== Sus scrofa GDAP1 (Ganglioside-induced differentiation-associated protein 1) [F1RWK1] ==

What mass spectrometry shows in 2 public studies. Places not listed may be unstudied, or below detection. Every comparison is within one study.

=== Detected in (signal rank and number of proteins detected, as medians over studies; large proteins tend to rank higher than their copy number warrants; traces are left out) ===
caudate nucleus; #920 of 5100 (1 study)
cerebral cortex; #870 of 4600 (1 study)
pituitary gland; #1800 of 6400 (1 study)